Title: Cryptococcus neoformans CNAG_05199 Iron-sulfur cluster biogenesis chaperone, mitochondrial

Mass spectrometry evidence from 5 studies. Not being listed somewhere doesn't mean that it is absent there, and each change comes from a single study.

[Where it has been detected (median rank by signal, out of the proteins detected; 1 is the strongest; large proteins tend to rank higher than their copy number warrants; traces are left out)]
- cultured cells: no. 27 of 2700 (3 studies, 19 to 95)

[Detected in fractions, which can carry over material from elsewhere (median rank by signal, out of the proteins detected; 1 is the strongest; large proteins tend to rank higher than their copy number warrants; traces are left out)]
- cultured cells, cytoplasm: no. 70 of 820 (1 study)

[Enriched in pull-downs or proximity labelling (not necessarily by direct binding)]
- Dnj4-HA pull-down vs untagged wild-type control [anti-HA pull-downs from Cryptococcus neoformans var. grubii H99 cells grown in YPD]: 3.3× (n=2)